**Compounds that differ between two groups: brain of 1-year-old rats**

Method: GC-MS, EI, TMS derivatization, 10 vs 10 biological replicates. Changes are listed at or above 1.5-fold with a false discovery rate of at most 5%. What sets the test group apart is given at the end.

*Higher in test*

| Molecule | Fold |
| --- | --- |
| Ketohexose | 24x |
| Hexose | 13x |
| Hexitol | 7.4x |
| Hexose phosphate | 4.4x |
| Glycerol 3-phosphate | 4.1x |
| Ononitol | 3.9x |
| Threitol or Erythritol | 3.7x |
| Linoleic acid | 3.6x |
| 3-Hydroxybutyric acid | 3.1x |
| Fructose 6-phosphate | 2.5x |
| Pentonic acids | 2.4x |
| Urea | 2.1x |
| Ketopentose 5-phosphate | 1.9x |
| Putrescine | 1.8x |
| Pentitol | 1.5x |

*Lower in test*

| Molecule | Fold |
| --- | --- |
| beta-Sitosterol | 6.2x |
| Tricosanoic acid | 3.8x |
| Campesterol | 3.6x |
| Xanthine | 3.3x |
| Uracil | 2.9x |
| Tyrosine | 2.5x |
| Hypoxanthine | 2.2x |
| Phenylalanine | 2.2x |
| Cysteinesulfinic acid | 2x |
| Ethanolamine | 1.6x |

The two groups: HIP human amylin transgenic vs wild type. HIP rats carry a transgene that expresses human amylin in pancreatic beta cells. Unlike the rodent hormone, human amylin misfolds into toxic oligomers, and these rats develop beta-cell loss and diabetes. Whole brain from one-year-old HIP and wild-type rats was analysed by untargeted GC-MS after trimethylsilyl derivatization.

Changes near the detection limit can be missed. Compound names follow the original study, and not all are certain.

The largest increases in transgenic brain are in sugars and related compounds, including a ketohexose, hexose, hexitol, hexose phosphate and fructose 6-phosphate, along with 3-hydroxybutyric acid. Together these fit hyperglycaemia and ketosis, and tissue glucose will partly reflect blood held in the brain. Tyrosine and phenylalanine are lower, and so are the diet-derived plant sterols beta-sitosterol and campesterol.